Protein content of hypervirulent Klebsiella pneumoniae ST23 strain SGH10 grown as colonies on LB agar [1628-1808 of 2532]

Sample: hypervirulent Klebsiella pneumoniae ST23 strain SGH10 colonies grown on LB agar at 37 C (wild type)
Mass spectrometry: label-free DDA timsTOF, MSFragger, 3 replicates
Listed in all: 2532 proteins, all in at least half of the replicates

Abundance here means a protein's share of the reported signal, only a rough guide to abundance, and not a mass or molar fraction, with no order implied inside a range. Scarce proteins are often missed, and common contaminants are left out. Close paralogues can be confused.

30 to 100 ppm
D-Galactonate repressor DgoR (AUB45418.1); Maltose-6'-phosphate glucosidase (AUB45431.1); N-acetylmuramic acid 6-phosphate etherase (AUB45475.1); Methionine ABC transporter substrate-binding protein (AUB45490.1); Alpha-xylosidase (AUB45504.1); Lipopolysaccharide core biosynthesis glycosyl transferase (AUB45553.1); Periplasmic septal ring factor with murein hydrolase activity EnvC/YibP (AUB45567.1); Xylose activator XylR (AraC family) (AUB45590.1).
Xylose ABC transporter, periplasmic xylose-binding protein XylF (AUB45593.1); Anaerobic dimethyl sulfoxide reductase chain A (AUB45615.1); Cellulose synthase, putative (AUB45642.1); Inner membrane protein YhjD (AUB45654.1); hypothetical protein SGH10_000248 (AUB45656.1); putative glutathione S-transferase-like protein (AUB45660.1); UDP-4-amino-4-deoxy-L-arabinose--oxoglutarate aminotransferase (AUB45681.1); Transcriptional activator of maltose regulon, MalT (AUB45739.1).
Transcription elongation factor GreB (AUB45751.1); Multimodular transpeptidase-transglycosylase (AUB45760.1); Rod shape-determining protein MreC (AUB45866.1); Septum formation protein Maf (AUB45868.1); putative exported protein (AUB45870.1); Transcriptional regulator, GntR family (AUB45881.1); Transcriptional regulator, GntR family (AUB45882.1); Outer membrane stress sensor protease DegS (AUB45890.1).
N-acetylmannosamine-6-phosphate 2-epimerase (AUB45898.1); putative ABC transporter, ATP-binding protein YrbF (AUB45919.1); 23S rRNA (guanine-N-2-) -methyltransferase rlmG (AUB46016.1); 2,4-dienoyl-CoA reductase (AUB46017.1); DNA primase (AUB46054.1); Urease accessory protein UreG (AUB46058.1); Urease alpha subunit (AUB46061.1); Uncharacterized protein YggN (AUB46136.1).
Putative Holliday junction resolvase YggF (AUB46147.1); 2-octaprenyl-6-methoxyphenol hydroxylase (AUB46175.1); 2-octaprenyl-3-methyl-6-methoxy-1,4-benzoquinol hydroxylase (AUB46176.1); Isopentenyl-diphosphate delta-isomerase (AUB46198.1); Lipoprotein NlpD (AUB46199.1); Sugar-binding protein precursor (AUB46258.1); Phosphoenolpyruvate-protein phosphotransferase, nitrogen regulation associated (AUB46281.1); Protease III precursor (AUB46289.1).
Cobalt-precorrin-8x methylmutase (AUB46322.1); Sirohydrochlorin cobaltochelatase CbiK (AUB46330.1); Syd protein (AUB46370.1); Sulfate adenylyltransferase subunit 1 (AUB46394.1); Multidrug resistance protein A (AUB46488.1); Cyclohexadienyl dehydratase (AUB46529.1); hypothetical protein SGH10_001166 (AUB46558.1); putative plasmid-related protein (AUB46566.1).
putative iron-regulated membrane protein, Iron-uptake factor PiuB (AUB46582.1); Chorismate mutase I (AUB46587.1); Uracil-DNA glycosylase, family 1 (AUB46603.1); Sigma factor RpoE negative regulatory protein RseA (AUB46609.1); Stationary phase inducible protein CsiE (AUB46638.1); Iron binding protein IscA for iron-sulfur cluster assembly (AUB46647.1); Protein SseB (AUB46653.1); Ethanolamine utilization polyhedral-body-like protein EutL (AUB46767.1).
putative outer membrane lipoprotein YfeY (AUB46774.1); Sulfate and thiosulfate binding protein CysP (AUB46776.1); Cysteine synthase B (AUB46780.1); Pyridoxal kinase (AUB46783.1); Putative ion-channel protein (AUB46803.1); tRNA pseudouridine synthase A (AUB46836.1); DedA protein (AUB46837.1); NADH-ubiquinone oxidoreductase chain K (AUB46877.1).
Two-component sensor protein RcsC (AUB46908.1); Thiamin biosynthesis lipoprotein ApbE (AUB46912.1); Endonuclease IV (AUB46949.1); hypothetical protein SGH10_001607 (AUB46986.1); hypothetical protein SGH10_001612 (AUB46991.1); Transcriptional regulator of arabinitol utilization, DeoR family (AUB47008.1); Nucleoside-diphosphate-sugar epimerase (AUB47076.1); ClbN Peptide synthetase (AUB47120.1).
Glycosyltransferase IroB (AUB47189.1); Protein yecM (AUB47255.1); Cytoplasmic copper homeostasis protein cutC (AUB47256.1); Holliday junction DNA helicase RuvA (AUB47266.1); hypothetical protein SGH10_001933 (AUB47304.1); Magnesium and cobalt efflux protein CorC (AUB47314.1); TsaB protein, required for threonylcarbamoyladenosine (t(6)A) formation in tRNA (AUB47322.1); Muramoyltetrapeptide carboxypeptidase (AUB47342.1).
Branched-chain amino acid ABC transporter, amino acid-binding protein (AUB47361.1); UPF0028 protein YchK (AUB47502.1); Thymidine kinase (AUB47506.1); Ferric siderophore transport system, periplasmic binding protein TonB (AUB47522.1); LSU ribosomal protein L35p (AUB47530.1); Cysteine desulfurase (AUB47573.1); hypothetical protein SGH10_002320 (AUB47688.1); hypothetical protein SGH10_002439 (AUB47804.1).
N-hydroxyarylamine O-acetyltransferase (AUB47826.1); Acyl-CoA dehydrogenase, probable dibenzothiophene desulfurization enzyme (AUB47956.1); hypothetical protein SGH10_002614 (AUB47979.1); Deoxyribose-phosphate aldolase (AUB48002.1); L-lactate dehydrogenase (AUB48078.1); D-beta-hydroxybutyrate dehydrogenase (AUB48115.1); C-terminal domain of YdeJ (AUB48123.1); D-mannonate oxidoreductase (AUB48134.1).
Spermidine N1-acetyltransferase (AUB48138.1); Catalyzes the cleavage of p-aminobenzoyl-glutamate to p-aminobenzoate and glutamate, subunit A (AUB48188.1); Monoamine oxidase (AUB48263.1); Pyruvate-flavodoxin oxidoreductase (AUB48275.1); Chemotaxis regulator - transmits chemoreceptor signals to flagelllar motor components CheY (AUB48334.1); Membrane protein YcjF (AUB48363.1); Conserved protein YcjX with nucleoside triphosphate hydrolase domain (AUB48364.1); Peptide transport periplasmic protein SapA (AUB48375.1).
Inner membrane protein yciS (AUB48391.1); Putative membrane protein (AUB48429.1); a protein of unknown function perhaps involved in purine metabolism (AUB48575.1); Putrescine transport ATP-binding protein PotA (AUB48584.1); Triosephosphate isomerase (AUB48597.1); Rhodanese domain YceA-like protein (AUB48649.1); Lipid A biosynthesis (KDO) 2-(lauroyl)-lipid IVA acyltransferase (AUB48651.1); Gamma-glutamyl-GABA hydrolase (AUB48697.1).
Transport ATP-binding protein CydC (AUB48802.1); putative ATP-dependent endonuclease of the OLD family, YbjD subgroup (AUB48810.1); Putative nucleotide di-P-sugar epimerase or dehydratase (AUB48820.1); Anthranilate phosphoribosyltransferase like (AUB48893.1); Octanoate-[acyl-carrier-protein]-protein-N-octan oyltransferase (AUB49048.1); Lipid A acylation protein PagP, palmitoyltransferase (AUB49055.1); Ferric enterobactin-binding periplasmic protein FepB (AUB49102.1); hypothetical protein SGH10_003806 (AUB49154.1).
Uncharacterized protein ybdG (AUB49176.1); Selenophosphate-dependent tRNA 2-selenouridine synthase (AUB49275.1); Inosine-guanosine kinase (AUB49294.1); Potassium efflux system KefA protein / Small-conductance mechanosensitive channel (AUB49306.1); Maltose/maltodextrin ABC transporter, substrate binding periplasmic protein MalE (AUB49326.1); Transport protein SgaT, putative (AUB49407.1); Glucokinase, ROK family (AUB49421.1); Phosphate starvation-inducible protein PsiF (AUB49430.1).
hypothetical protein SGH10_004159 (AUB49505.1); Na(+)-translocating NADH-quinone reductase subunit B (AUB49525.1); Lipid-A-disaccharide synthase (AUB49563.1); [Protein-PII] uridylyltransferase (AUB49578.1); Aspartate 1-decarboxylase (AUB49625.1); Carbonic anhydrase (AUB49630.1); Transcriptional repressor for pyruvate dehydrogenase complex (AUB49648.1); Dephospho-CoA kinase (AUB49660.1).
3-isopropylmalate dehydrogenase (AUB49689.1); 3-isopropylmalate dehydratase large subunit (AUB49690.1); ApaG protein (AUB49722.1); Bis(5'-nucleosyl)-tetraphosphatase, symmetrical (AUB49723.1); Inosine/xanthosine triphosphatase (AUB49767.1); Lipoate-protein ligase A (AUB49775.1); 5'-nucleotidase YjjG (AUB49786.1); Transcriptional regulatory protein levR (AUB49814.1).
Putative exported protein precursor (AUB49845.1); hypothetical protein SGH10_004542 (AUB49874.1); hypothetical protein SGH10_004579 (AUB49911.1); Aspartate N-acetyltransferase (AUB49994.1); Putative alpha helix protein (AUB50027.1); Putative cell envelope opacity-associated protein A (AUB50055.1); Potassium efflux system KefA protein / Small-conductance mechanosensitive channel (AUB50093.1); Translation elongation factor P Lys34:lysine transferase (AUB50095.1).
FxsA protein (AUB50119.1); Alpha-galactosidase (AUB50140.1); Ribose ABC transport system, periplasmic ribose-binding protein RbsB (AUB50159.1); Putative membrane protein, clustering with ActP (AUB50166.1); hypothetical protein SGH10_004878 (AUB50206.1); Endonuclease V (AUB50270.1); Pantothenate kinase (AUB50293.1); Biotin--protein ligase (AUB50294.1).
Magnesium and cobalt transport protein CorA (AUB50327.1); Protein of unknown function DUF484 (AUB50331.1); putative UDP-N-acetyl-D-mannosaminuronic acid transferase (AUB50342.1); 4-alpha-L-fucosyltransferase (AUB50344.1); Threonine dehydratase biosynthetic (AUB50366.1); 5,10-methylenetetrahydrofolate reductase (AUB50393.1); Cell division protein FtsN (AUB50404.1); Formate dehydrogenase O gamma subunit (AUB50444.1).
hypothetical protein SGH10_005144 (AUB50447.1); Coproporphyrinogen III oxidase, oxygen-independent (AUB50458.1); Kup system potassium uptake protein (AUB50477.1); hypothetical protein SGH10_005206 (AUB50505.1); Lead, cadmium, zinc and mercury transporting ATPase (plasmid) (AUB50562.1); Conserved domain protein precursor (plasmid) (AUB50637.1); Co-activator of prophage protein expression IbrB (plasmid) (AUB50655.1); Salmochelin glycosyltransferase IroB (plasmid) (AUB50656.1).
Salmochelin Outer Membrane Siderophore Receptor IroN (plasmid) (AUB50659.1); aerobactin biosynthesis protein IucC, citrate:6-N-acetyl-6-N-hydroxy-L-lysine ligase, alpha subunit (plasmid) (AUB50688.1); aerobactin biosynthesis protein IucD, L-lysine 6-monooxygenase (AUB50689.1); hypothetical protein SGH10_005435 (plasmid) (AUB50734.1); putative ATP/GTP-binding protein (plasmid) (AUB50735.1).